== PC 20:4_14:0 ==

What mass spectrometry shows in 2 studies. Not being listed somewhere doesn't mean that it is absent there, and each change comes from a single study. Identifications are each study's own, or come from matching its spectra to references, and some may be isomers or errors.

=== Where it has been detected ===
* U2OS cells (Homo sapiens); 1 study
* blood plasma (Mus musculus); 1 study

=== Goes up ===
* blood plasma of male C57BL/6 mice; high-fat diet for 10 weeks vs chow diet, both in adult mice: 5.1× (n=10)